PA14_41800, Putative transcriptional regulator, Pseudomonas aeruginosa [A0A0H2Z9D5]

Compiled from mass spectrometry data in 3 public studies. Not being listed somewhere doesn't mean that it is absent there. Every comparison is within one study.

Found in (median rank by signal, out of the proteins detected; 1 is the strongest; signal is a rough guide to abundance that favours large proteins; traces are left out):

- cultured cells [#1500 of 2800 (3 studies, 1000 to 1900)]

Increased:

- transition to carbon starvation (immediately after switch) vs 48 h nitrogen starvation [Pseudomonas aeruginosa UCBPP-PA14 cells in MOPS minimal medium]: 1.5x (n=4)
- 24 h carbon starvation (after nitrogen starvation) vs 48 h nitrogen starvation [Pseudomonas aeruginosa UCBPP-PA14 cells in MOPS minimal medium]: 1.6x (n=4)